**Protein content of mouse liver in a diet-induced steatohepatitis model [1-274 of 2748]**

Mice were fed diets that induce metabolic dysfunction-associated steatohepatitis (MASH), a fatty liver disease with inflammation and scarring (fibrosis), and whole-liver protein was measured. The study centres on hydrogen sulfide (H2S), made in the liver by enzymes such as cystathionine beta-synthase, cystathionine gamma-lyase and 3-mercaptopyruvate sulfurtransferase. H2S supports cysteine persulfidation, a modification thought to shield proteins from oxidative damage. Samples from the different diet groups are combined here.

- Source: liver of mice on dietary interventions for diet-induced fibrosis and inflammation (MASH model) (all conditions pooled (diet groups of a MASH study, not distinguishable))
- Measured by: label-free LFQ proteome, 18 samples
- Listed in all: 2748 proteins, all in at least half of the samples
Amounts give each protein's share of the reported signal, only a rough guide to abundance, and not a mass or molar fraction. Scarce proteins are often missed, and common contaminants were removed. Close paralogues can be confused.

Rank,Gene name,Protein id,Protein,Abundance (%)
1,Fabp1,P12710,"Fatty acid-binding protein, liver",1.6
2,Gsta3,P30115,Glutathione S-transferase A3,1.2
3,Gstm1,P10649,Glutathione S-transferase Mu 1,1.1
4,Cps1,Q8C196,"Carbamoyl-phosphate synthase [ammonia], mitochondrial",0.92
5,Actg1,P63260,"Actin, cytoplasmic 2",0.87
6,P4hb,P09103,Protein disulfide-isomerase,0.84
7,Gstp1,P19157,Glutathione S-transferase P 1,0.83
8,Aldob,Q91Y97,Fructose-bisphosphate aldolase B,0.8
9,Bhmt,O35490,Betaine--homocysteine S-methyltransferase 1,0.76
10,Alb,P07724,Albumin,0.76
11,Ca3,P16015,Carbonic anhydrase 3,0.7
12,Eef1a1,P10126,Elongation factor 1-alpha 1,0.66
13,Akr1c6,P70694,Estradiol 17 beta-dehydrogenase 5,0.65
14,Mgst1,Q91VS7,Microsomal glutathione S-transferase 1,0.63
15,Sod1,P08228,Superoxide dismutase [Cu-Zn],0.62
16,Glul,P15105,Glutamine synthetase,0.61
17,Rps27a/Ubc,P62983,Ubiquitin-ribosomal protein eS31 fusion protein,0.61
18,Adh1,P00329,Alcohol dehydrogenase 1,0.61
19,Aldh2,P47738,"Aldehyde dehydrogenase, mitochondrial",0.6
20,Actb,Q3UBP6,"Actin, cytoplasmic 1",0.59
21,Aldh1a7,O35945,"Aldehyde dehydrogenase, cytosolic 1",0.55
22,Acaa2,Q8BWT1,"3-ketoacyl-CoA thiolase, mitochondrial",0.54
23,Gapdh,P16858,Glyceraldehyde-3-phosphate dehydrogenase,0.5
24,Eno1,P17182,Alpha-enolase,0.48
25,Ass1,P16460,Argininosuccinate synthase,0.47
26,Prdx1,P35700,Peroxiredoxin-1,0.46
27,Acaa1a,Q921H8,"3-ketoacyl-CoA thiolase A, peroxisomal",0.46
28,Cyb5a,P56395,Cytochrome b5,0.46
29,Scp2,P32020,Sterol carrier protein 2,0.46
30,Hmgcs2,P54869,"Hydroxymethylglutaryl-CoA synthase, mitochondrial",0.45
31,Hspd1,P63038,"60 kDa heat shock protein, mitochondrial",0.44
32,Cat,P24270,Catalase,0.44
33,Aldh1a1,P24549,Aldehyde dehydrogenase 1A1,0.44
34,Dbi,P31786,Acyl-CoA-binding protein,0.43
35,Ahcy,P50247,Adenosylhomocysteinase,0.43
36,Atp5f1b,P56480,"ATP synthase F(1) complex catalytic subunit beta, mitochondrial",0.42
37,Mat1a,Q91X83,S-adenosylmethionine synthase isoform type-1,0.42
38,Atp5f1a,Q03265,"ATP synthase F(1) complex subunit alpha, mitochondrial",0.41
39,Arg1,Q61176,Arginase-1,0.39
40,Rgn,Q64374,Regucalcin,0.36
41,Tpi1,P17751,Triosephosphate isomerase,0.35
42,Glud1,P26443,"Glutamate dehydrogenase 1, mitochondrial",0.35
43,Ppia,P17742,Peptidyl-prolyl cis-trans isomerase A,0.35
44,Hpd,P49429,4-hydroxyphenylpyruvate dioxygenase,0.35
45,Hadha,Q8BMS1,"Trifunctional enzyme subunit alpha, mitochondrial",0.34
46,Mdh2,P08249,"Malate dehydrogenase, mitochondrial",0.34
47,Gstz1,Q9WVL0,Maleylacetoacetate isomerase,0.34
48,Ldha,P06151,L-lactate dehydrogenase A chain,0.33
49,Fbp1,Q9QXD6,"Fructose-1,6-bisphosphatase 1",0.33
50,Uox,P25688,Uricase,0.33
51,Got2,P05202,"Aspartate aminotransferase, mitochondrial",0.32
52,Gnmt,Q9QXF8,Glycine N-methyltransferase,0.32
53,Sord,Q64442,Sorbitol dehydrogenase,0.31
54,Acat1,Q8QZT1,"Acetyl-CoA acetyltransferase, mitochondrial",0.31
55,Rida,P52760,2-iminobutanoate/2-iminopropanoate deaminase,0.29
56,Calr,P14211,Calreticulin,0.29
57,Idh1,O88844,Isocitrate dehydrogenase [NADP] cytoplasmic,0.29
58,Prdx4,O08807,Peroxiredoxin-4,0.29
59,Mup14,A2CEK7,Major urinary protein 12,0.28
60,Acaa1b,Q8VCH0,"3-ketoacyl-CoA thiolase B, peroxisomal",0.28
61,Txn,P10639,Thioredoxin,0.28
62,Gm20441,G3UYJ7,glutathione transferase,0.28
63,Hspa5,P20029,Endoplasmic reticulum chaperone BiP,0.28
64,Hsp90b1,P08113,Endoplasmin,0.27
65,Aldh1l1,Q8R0Y6,Cytosolic 10-formyltetrahydrofolate dehydrogenase,0.27
66,Etfa,Q99LC5,"Electron transfer flavoprotein subunit alpha, mitochondrial",0.26
67,Slc25a5,P51881,ADP/ATP translocase 2,0.26
68,Etfb,Q9DCW4,Electron transfer flavoprotein subunit beta,0.26
69,Ces3a,Q63880,Carboxylesterase 3A,0.25
70,Aldh6a1,Q9EQ20,"Methylmalonate-semialdehyde/malonate-semialdehyde dehydrogenase [acylating], mitochondrial",0.25
71,Ephx2,P34914,Bifunctional epoxide hydrolase 2,0.25
72,Prdx6,O08709,Peroxiredoxin-6,0.25
73,Mup10,A2BIN1,Major urinary protein 10,0.25
74,Fah,P35505,Fumarylacetoacetase,0.25
75,Rplp2,P99027,Large ribosomal subunit protein P2,0.24
76,Pgk1,P09411,Phosphoglycerate kinase 1,0.23
77,Tkfc,Q8VC30,Triokinase/FMN cyclase,0.23
78,Cyb5r3,Q9DCN2,NADH-cytochrome b5 reductase 3,0.23
79,Otc,P11725,"Ornithine transcarbamylase, mitochondrial",0.23
80,Pdia3,P27773,Protein disulfide-isomerase A3,0.23
81,Pc,Q05920,"Pyruvate carboxylase, mitochondrial",0.22
82,Hsp90ab1,P11499,Heat shock protein HSP 90-beta,0.22
83,Mdh1,P14152,"Malate dehydrogenase, cytoplasmic",0.22
84,Adk,P55264,Adenosine kinase,0.22
85,Haao,Q78JT3,"3-hydroxyanthranilate 3,4-dioxygenase",0.22
86,Hspa8,P63017,Heat shock cognate 71 kDa protein,0.22
87,Adh5,P28474,Alcohol dehydrogenase class-3,0.21
88,Ugt1a1,Q63886,UDP-glucuronosyltransferase 1A1,0.21
89,Acox1,Q9R0H0,Peroxisomal acyl-coenzyme A oxidase 1,0.21
90,Rdh7,O88451,Retinol dehydrogenase 7,0.2
91,Cyb5b,Q9CQX2,Cytochrome b5 type B,0.2
92,Hadh,Q61425,"Hydroxyacyl-coenzyme A dehydrogenase, mitochondrial",0.2
93,Acadl,P51174,"Long-chain specific acyl-CoA dehydrogenase, mitochondrial",0.2
94,Hsd17b4,P51660,Peroxisomal multifunctional enzyme type 2,0.2
95,Inmt,P40936,Indolethylamine N-methyltransferase,0.2
96,Ces1d,Q8VCT4,Carboxylesterase 1D,0.19
97,Pah,P16331,Phenylalanine-4-hydroxylase,0.19
98,Hspe1,Q64433,"10 kDa heat shock protein, mitochondrial",0.19
99,Krt8,P11679,"Keratin, type II cytoskeletal 8",0.19
100,Nme2,Q01768,Nucleoside diphosphate kinase B,0.19
101,Hgd,O09173,"Homogentisate 1,2-dioxygenase",0.19
102,Selenbp2,Q63836,Selenium-binding protein 2,0.18
103,Esd,Q9R0P3,S-formylglutathione hydrolase,0.18
104,Acsl1,P41216,Long-chain-fatty-acid--CoA ligase 1,0.18
105,Prdx5,P99029,"Peroxiredoxin-5, mitochondrial",0.18
106,Gpx1,P11352,Glutathione peroxidase 1,0.18
107,Tubb4b/Tubb4a,P68372,Tubulin beta-4B chain,0.17
108,Fmo5,P97872,Flavin-containing monooxygenase 5,0.17
109,Ddt,O35215,D-dopachrome decarboxylase,0.17
110,Ugt2b17,P17717,UDP-glucuronosyltransferase 2B17,0.16
111,Ppa1,Q9D819,Inorganic pyrophosphatase,0.16
112,Krt18,P05784,"Keratin, type I cytoskeletal 18",0.16
113,Tst,P52196,Thiosulfate sulfurtransferase,0.16
114,Psap,Q8BFQ1,Prosaposin,0.16
115,Acadm,P45952,"Medium-chain specific acyl-CoA dehydrogenase, mitochondrial",0.16
116,Hsd17b10,O08756,3-hydroxyacyl-CoA dehydrogenase type-2,0.16
117,Glo1,Q9CPU0,Lactoylglutathione lyase,0.16
118,Mif,P34884,Macrophage migration inhibitory factor,0.16
119,Cyp2f2,P33267,Cytochrome P450 2F2,0.15
120,Aldh7a1,Q9DBF1,Alpha-aminoadipic semialdehyde dehydrogenase,0.15
121,Acsm1,Q91VA0,"Acyl-coenzyme A synthetase ACSM1, mitochondrial",0.15
122,Dhdh,Q9DBB8,"Trans-1,2-dihydrobenzene-1,2-diol dehydrogenase",0.15
123,Aldh8a1,Q8BH00,2-aminomuconic semialdehyde dehydrogenase,0.15
124,Hadhb,Q99JY0,"Trifunctional enzyme subunit beta, mitochondrial",0.15
125,Cyp2e1,Q05421,Cytochrome P450 2E1,0.15
126,Gulo,P58710,L-gulonolactone oxidase,0.15
127,Tuba1b,P05213,Tubulin alpha-1B chain,0.15
128,Pfn1,P62962,Profilin-1,0.15
129,Uqcrc1,Q9CZ13,"Cytochrome b-c1 complex subunit 1, mitochondrial",0.14
130,H4c1,P62806,Histone H4,0.14
131,Hspa9,P38647,"Stress-70 protein, mitochondrial",0.14
132,Acat3,Q80X81,Acetyl-Coenzyme A acetyltransferase 3,0.14
133,H2bc12/H2bc9/H2bc4/…,Q8CGP1,Histone H2B type 1-K,0.14
134,Eml2,Q7TNG5,Echinoderm microtubule-associated protein-like 2,0.14
135,Eef2,P58252,Elongation factor 2,0.14
136,Ces1f,Q91WU0,Carboxylesterase 1F,0.14
137,Apoa1,Q00623,Apolipoprotein A-I,0.14
138,Anxa5,P48036,Annexin A5,0.14
139,Nlrx1,Q3TL44,NLR family member X1,0.14
140,Abhd14b,Q8VCR7,Putative protein-lysine deacylase ABHD14B,0.13
141,Khk,P97328,Ketohexokinase,0.13
142,Cox4i1,P19783,"Cytochrome c oxidase subunit 4 isoform 1, mitochondrial",0.13
143,Aldh4a1,Q8CHT0,"Delta-1-pyrroline-5-carboxylate dehydrogenase, mitochondrial",0.13
144,Pygl,Q9ET01,"Glycogen phosphorylase, liver form",0.13
145,Uqcrh,P99028,"Cytochrome b-c1 complex subunit 6, mitochondrial",0.13
146,Acsf2,Q8VCW8,"Medium-chain acyl-CoA ligase ACSF2, mitochondrial",0.13
147,Hnrnpul1,Q8VDM6,Heterogeneous nuclear ribonucleoprotein U-like protein 1,0.13
148,Sec14l2,Q99J08,SEC14-like protein 2,0.13
149,Ugp2,Q91ZJ5,UTP--glucose-1-phosphate uridylyltransferase,0.13
150,Atox1,O08997,Copper transport protein ATOX1,0.13
151,Ehhadh,Q9DBM2,Peroxisomal bifunctional enzyme,0.13
152,Akr1a1,Q9JII6,Aldo-keto reductase family 1 member A1,0.13
153,Aco2,Q99KI0,"Aconitate hydratase, mitochondrial",0.13
154,Ftcd,Q91XD4,Formimidoyltransferase-cyclodeaminase,0.13
155,Asl,Q91YI0,Argininosuccinate lyase,0.12
156,Gstm3,P19639,Glutathione S-transferase Mu 3,0.12
157,Calm3/Calm2/Calm1/…,P0DP28,Calmodulin-3,0.12
158,Acads,Q07417,"Short-chain specific acyl-CoA dehydrogenase, mitochondrial",0.12
159,Tkt,P40142,Transketolase,0.12
160,Eci1,P42125,"Enoyl-CoA delta isomerase 1, mitochondrial",0.12
161,Mtco2,P00405,Cytochrome c oxidase subunit 2,0.12
162,Rps12,P63323,Small ribosomal subunit protein eS12,0.12
163,Atp5pf,P97450,"ATP synthase peripheral stalk subunit F6, mitochondrial",0.12
164,Slc27a2,O35488,Long-chain fatty acid transport protein 2,0.12
165,Ak3,Q9WTP7,"GTP:AMP phosphotransferase AK3, mitochondrial",0.12
166,Grhpr,Q91Z53,Glyoxylate reductase/hydroxypyruvate reductase,0.12
167,Rps18,P62270,Small ribosomal subunit protein uS13,0.12
168,Sardh,Q99LB7,"Sarcosine dehydrogenase, mitochondrial",0.12
169,Serpina3k,P07759,Serine protease inhibitor A3K,0.12
170,Pklr,P53657,Pyruvate kinase PKLR,0.12
171,Serpina1c/Serpina1a,Q00896,Alpha-1-antitrypsin 1-3,0.12
172,Pebp1,P70296,Phosphatidylethanolamine-binding protein 1,0.12
173,Ywhae,P62259,14-3-3 protein epsilon,0.12
174,Atp5pb,Q9CQQ7,"ATP synthase peripheral stalk subunit b, mitochondrial",0.12
175,Idh2,P54071,"Isocitrate dehydrogenase [NADP], mitochondrial",0.12
176,Blvrb,Q923D2,Flavin reductase (NADPH),0.12
177,Vcp,Q01853,Transitional endoplasmic reticulum ATPase,0.12
178,Pgrmc1,O55022,Membrane-associated progesterone receptor component 1,0.11
179,Gpi,P06745,Glucose-6-phosphate isomerase,0.11
180,Cycs,P62897,"Cytochrome c, somatic",0.11
181,Amacr,O09174,Alpha-methylacyl-CoA racemase,0.11
182,Rpl7,P14148,Large ribosomal subunit protein uL30,0.11
183,H2ac20/Hist2h2aa1,Q64523,Histone H2A type 2-C,0.11
184,Msra,Q9D6Y7,Mitochondrial peptide methionine sulfoxide reductase,0.11
185,Fasn,P19096,Fatty acid synthase,0.11
186,Aadac,Q99PG0,Arylacetamide deacetylase,0.11
187,Gpd1,P13707,"Glycerol-3-phosphate dehydrogenase [NAD(+)], cytoplasmic",0.11
188,Cyp2d10,P24456,Cytochrome P450 2D10,0.11
189,Echs1,Q8BH95,"Enoyl-CoA hydratase, mitochondrial",0.11
190,Pgam1,Q9DBJ1,Phosphoglycerate mutase 1,0.11
191,Hsd17b13,Q8VCR2,17-beta-hydroxysteroid dehydrogenase 13,0.11
192,Aldh9a1,Q9JLJ2,4-trimethylaminobutyraldehyde dehydrogenase,0.11
193,Hnrnpa2b1,O88569,Heterogeneous nuclear ribonucleoproteins A2/B1,0.11
194,Rps8,P62242,Small ribosomal subunit protein eS8,0.11
195,Gcdh,Q60759,"Glutaryl-CoA dehydrogenase, mitochondrial",0.11
196,Atp5pd,Q9DCX2,"ATP synthase peripheral stalk subunit d, mitochondrial",0.11
197,Atp5f1c,Q91VR2,"ATP synthase F(1) complex subunit gamma, mitochondrial",0.11
198,Tf,Q921I1,Serotransferrin,0.1
199,Rps4x,P62702,Small ribosomal subunit protein eS4,0.1
200,Sod2,P09671,"Superoxide dismutase [Mn], mitochondrial",0.1
201,Hacl1,Q9QXE0,2-hydroxyacyl-CoA lyase 1,0.1
202,Ndufa4,Q62425,Cytochrome c oxidase subunit NDUFA4,0.1
203,Decr1,Q9CQ62,"2,4-dienoyl-CoA reductase [(3E)-enoyl-CoA-producing], mitochondrial",0.1
204,Pgm1,Q9D0F9,Phosphoglucomutase-1,0.1
205,Aldh3a2,P47740,Aldehyde dehydrogenase family 3 member A2,0.1
206,Lap3,Q9CPY7,Cytosol aminopeptidase,0.1
207,Ppp1r7,Q3UM45,Protein phosphatase 1 regulatory subunit 7,0.1
208,H1-2/H1-3,P15864,Histone H1.2,0.1
209,Comt,O88587,Catechol O-methyltransferase,0.1
210,Eef1d,P57776,Elongation factor 1-delta,0.1
211,Rps14,P62264,Small ribosomal subunit protein uS11,0.1
212,Cyp2d26,Q8CIM7,Cytochrome P450 2D26,0.099
213,Aco1,P28271,Cytoplasmic aconitate hydratase,0.099
214,Rps7,P62082,Small ribosomal subunit protein eS7,0.098
215,Tgm2,P21981,Protein-glutamine gamma-glutamyltransferase 2,0.098
216,Ndrg2,Q9QYG0,Protein NDRG2,0.098
217,Cfl1,P18760,Cofilin-1,0.097
218,Hint1,P70349,Adenosine 5'-monophosphoramidase HINT1,0.096
219,Uroc1,Q8VC12,Urocanate hydratase,0.096
220,Hnrnpa3,Q0VG47,Heterogeneous nuclear ribonucleoprotein A3,0.096
221,Dhrs4,Q99LB2,Dehydrogenase/reductase SDR family member 4,0.095
222,Cox5a,P12787,"Cytochrome c oxidase subunit 5A, mitochondrial",0.095
223,Rpl17,Q9CPR4,Large ribosomal subunit protein uL22,0.095
224,Dmgdh,Q9DBT9,"Dimethylglycine dehydrogenase, mitochondrial",0.095
225,Qdpr,Q8BVI4,Dihydropteridine reductase,0.094
226,Pdia6,Q922R8,Protein disulfide-isomerase A6,0.094
227,Cth,Q8VCN5,Cystathionine gamma-lyase,0.093
228,Tpm3,Q8C7C3,Tropomyosin alpha-3 chain,0.093
229,Ak2,Q9WTP6,"Adenylate kinase 2, mitochondrial",0.093
230,Aifm1,Q9Z0X1,"Apoptosis-inducing factor 1, mitochondrial",0.093
231,Prdx3,P20108,"Thioredoxin-dependent peroxide reductase, mitochondrial",0.091
232,Ppib,P24369,Peptidyl-prolyl cis-trans isomerase B,0.091
233,Rpl12,P35979,Large ribosomal subunit protein uL11,0.089
234,Atp5f1d,Q9D3D9,"ATP synthase F(1) complex subunit delta, mitochondrial",0.089
235,Mup18/Mup6/Mup11,A2BIM8,Major urinary protein 18,0.088
236,Rps3,P62908,Small ribosomal subunit protein uS3,0.088
237,Abcd3,P55096,ATP-binding cassette sub-family D member 3,0.088
238,Stard10,Q9JMD3,START domain-containing protein 10,0.088
239,Gstk1,Q9DCM2,Glutathione S-transferase kappa 1,0.088
240,Tmt1b,Q9DD20,Thiol S-methyltransferase TMT1B,0.087
241,Cbr1,P48758,Carbonyl reductase [NADPH] 1,0.086
242,Abat,P61922,"4-aminobutyrate aminotransferase, mitochondrial",0.086
243,Akr1c14,Q91WT7,3-alpha-hydroxysteroid dehydrogenase type 1,0.086
244,Park7,Q99LX0,Parkinson disease protein 7 homolog,0.086
245,Etfdh,Q921G7,"Electron transfer flavoprotein-ubiquinone oxidoreductase, mitochondrial",0.086
246,Cyp2d9,P11714,Cytochrome P450 2D9,0.086
247,Sucla2,Q9Z2I9,"Succinate--CoA ligase [ADP-forming] subunit beta, mitochondrial",0.085
248,Bdh1,Q80XN0,"D-beta-hydroxybutyrate dehydrogenase, mitochondrial",0.085
249,Acadvl,P50544,"Very long-chain specific acyl-CoA dehydrogenase, mitochondrial",0.085
250,Rpl21,O09167,Large ribosomal subunit protein eL21,0.085
251,Rpl10a,P53026,Large ribosomal subunit protein uL1,0.085
252,Atp5me,Q06185,"ATP synthase F(0) complex subunit e, mitochondrial",0.084
253,Reep6,Q9JM62,Receptor expression-enhancing protein 6,0.084
254,Nipsnap1,O55125,Protein NipSnap homolog 1,0.084
255,Ephx1,Q9D379,Epoxide hydrolase 1,0.083
256,Apoe,P08226,Apolipoprotein E,0.082
257,Mtatp8,P03930,ATP synthase F(0) complex subunit 8,0.082
258,Pbld1,Q9DCG6,Phenazine biosynthesis-like domain-containing protein 1,0.082
259,Rpl27a,P14115,Large ribosomal subunit protein uL15,0.081
260,Suclg1,Q9WUM5,"Succinate--CoA ligase [ADP/GDP-forming] subunit alpha, mitochondrial",0.081
261,Rps20,P60867,Small ribosomal subunit protein uS10,0.081
262,Rpsa,P14206,Small ribosomal subunit protein uS2,0.081
263,Oat,P29758,"Ornithine aminotransferase, mitochondrial",0.081
264,Rps3a,P97351,Small ribosomal subunit protein eS1,0.081
265,Gstm7,Q6PJ91,Glutathione S-transferase,0.081
266,Isoc2a,P85094,Isochorismatase domain-containing protein 2A,0.081
267,Sdha,Q8K2B3,"Succinate dehydrogenase [ubiquinone] flavoprotein subunit, mitochondrial",0.079
268,Psme1,P97371,Proteasome activator complex subunit 1,0.079
269,Eif5a/Eif5a2,P63242,Eukaryotic translation initiation factor 5A-1,0.079
270,Cs,Q9CZU6,"Citrate synthase, mitochondrial",0.078
271,Prdx2,Q61171,Peroxiredoxin-2,0.078
272,Ctsd,P18242,Cathepsin D,0.078
273,Psma5,Q9Z2U1,Proteasome subunit alpha type-5,0.078
274,Got1,P05201,"Aspartate aminotransferase, cytoplasmic",0.078

The most abundant proteins are hepatocyte metabolic enzymes: urea-cycle enzymes (Cps1, Ass1, Arg1), methionine and one-carbon enzymes (Bhmt, Mat1a, Ahcy), and many glutathione S-transferases and other detoxifying enzymes. Hemoglobin chains rank near the top, probably from blood remaining in the tissue.